## Macaca mulatta F5, Coagulation factor V

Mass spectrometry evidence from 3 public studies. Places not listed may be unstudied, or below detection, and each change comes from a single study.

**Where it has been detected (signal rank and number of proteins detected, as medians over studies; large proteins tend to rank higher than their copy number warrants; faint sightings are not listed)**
• aqueous humor; no. 54 of 170 (1 study)
• femoral vein; no. 970 of 3300 (1 study)

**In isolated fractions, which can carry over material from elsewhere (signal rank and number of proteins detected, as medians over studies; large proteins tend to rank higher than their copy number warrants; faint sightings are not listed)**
• amniotic fluid, depleted of abundant proteins; no. 81 of 1300 (1 study)

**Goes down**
• albumin-depleted amniotic fluid from pregnant rhesus macaques; gestation day 110 vs day 85: 4.4-fold (n=7)
• albumin-depleted amniotic fluid from pregnant rhesus macaques; gestation day 135 vs day 85: 5.6-fold (n=7)
• aqueous humor of rhesus macaques with porcine corneal xenografts; rejection ongoing vs surviving non-rejected graft: 4.8-fold (n=5)